Homo sapiens Sialic acid-binding Ig-like lectin 12 (SIGLEC12)

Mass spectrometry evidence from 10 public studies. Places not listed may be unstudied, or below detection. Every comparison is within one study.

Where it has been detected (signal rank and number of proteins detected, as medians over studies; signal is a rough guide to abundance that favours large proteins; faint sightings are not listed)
* MEG-01 cells: #1700 of 7300 (2 studies, 1500 to 2000)
* TEX cells: #3000 of 6800 (1 study)
* ME-1 cells: #2900 of 5800 (1 study)
* Kasumi-1 cells: #3000 of 5200 (2 studies, 2300 to 3700)
* KBM-7 cells: #3900 of 7500 (1 study)
* U937 cells: #3700 of 5800 (2 studies, 2600 to 4900)

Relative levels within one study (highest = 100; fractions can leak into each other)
* ME-1 cells 100, Kasumi-1 cells 55, U-937 cells 33, OCI-AML2 cells 25, down to HEL92.1.7 cells 17
* PEER cells 100, BE-13 cells 61, CCRF-CEM cells 35, MHH-CALL-4 cells 17, down to ALL-SIL cells 7

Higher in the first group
* human MEG-01 megakaryoblastic cells; wild-type FLI1 overexpression vs empty vector: 1.6x (n=4)

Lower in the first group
* human U937 promonocytic cells; prostratin vs untreated: 1.9x (n=3)
* human U937 promonocytic cells; DON plus prostratin vs untreated: 1.8x (n=3)

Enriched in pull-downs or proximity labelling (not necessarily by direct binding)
* streptavidin pull-downs of miniTurbo proximity labelling in human KBM7 cells; BLK-miniTurbo pull-down vs GFP-miniTurbo, both DMSO: 2.7x (n=3)
* streptavidin pull-downs of miniTurbo proximity labelling in human KBM7 cells; APH1A-miniTurbo pull-down vs GFP-miniTurbo, both DMSO: 11x (n=3)